Title: Large ribosomal subunit protein eL21 (A0A0D9SCE0) in Chlorocebus sabaeus

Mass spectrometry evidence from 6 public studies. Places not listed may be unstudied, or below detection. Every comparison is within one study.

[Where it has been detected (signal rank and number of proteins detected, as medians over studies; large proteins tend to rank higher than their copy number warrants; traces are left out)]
- Vero E6 cells (Chlorocebus sabaeus with Severe acute respiratory syndrome coronavirus 2) | rank 380 of 4300 (5 studies, 160 to 2100)
- COS-7 cells | rank 670 of 7900 (1 study)
- Vero E6 cells | rank 1200 of 5100 (2 studies, 300 to 2200)